PG 18:1_22:5

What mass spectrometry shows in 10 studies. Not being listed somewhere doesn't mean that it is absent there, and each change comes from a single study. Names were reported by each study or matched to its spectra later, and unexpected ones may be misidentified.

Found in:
* liver (Mus musculus) [2 studies]
* Abram cells (Canis lupus familiaris) [1 study]
* Angus cells (Canis lupus familiaris) [1 study]
* Bliley cells (Canis lupus familiaris) [1 study]
* CML10C2 cells (Canis lupus familiaris) [1 study]
* CML6M cells (Canis lupus familiaris) [1 study]
* CMT12 cells (Canis lupus familiaris) [1 study]
* CMT27 cells (Canis lupus familiaris) [1 study]
* CTAC cells (Canis lupus familiaris) [1 study]
* Cindy-HSA cells (Canis lupus familiaris) [1 study]
* D17 cells (Canis lupus familiaris) [1 study]
* DH82 cells (Canis lupus familiaris) [1 study]
* Den-HSA cells (Canis lupus familiaris) [1 study]
* Gracie cells (Canis lupus familiaris) [1 study]
* HMPOS cells (Canis lupus familiaris) [1 study]
* Jones cells (Canis lupus familiaris) [1 study]
* McKinley cells (Canis lupus familiaris) [1 study]
* Moresco cells (Canis lupus familiaris) [1 study]
* Nike cells (Canis lupus familiaris) [1 study]
* OS24 cells (Canis lupus familiaris) [1 study]
* OSA8 cells (Canis lupus familiaris) [1 study]
* PARKS cells (Canis lupus familiaris) [1 study]
* STSA-1 cells (Canis lupus familiaris) [1 study]
* Tyler1 cells (Canis lupus familiaris) [1 study]
* Tyler2 cells (Canis lupus familiaris) [1 study]
* Yamane cells (Canis lupus familiaris) [1 study]
* A549 cells (Homo sapiens) [1 study]
* A549 cells (Homo sapiens with Rickettsia parkeri) [1 study]
* aortic valve (Homo sapiens) [1 study]
* Hep3B cells (Homo sapiens) [1 study]
* RCC4 cells (Homo sapiens) [1 study]
* lung airways (Mus musculus) [1 study]
* liver tumor (Mus musculus) [1 study]
* bone marrow-derived macrophages (Mus musculus) [1 study]

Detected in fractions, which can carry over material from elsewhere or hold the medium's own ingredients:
* heart, mitochondria (Mus musculus) [1 study]

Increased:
* LPS plus IFNγ vs untreated, in bone marrow-derived macrophages from mice: 2.4x (n=4)
* house dust mite sensitization vs saline, filtered air, in microdissected lung airways of adult female BALB/c mice: 2.2x (n=8)
* house dust mite sensitization vs saline, filtered air, in microdissected lung airways of adult male BALB/c mice: 2.1x (n=8)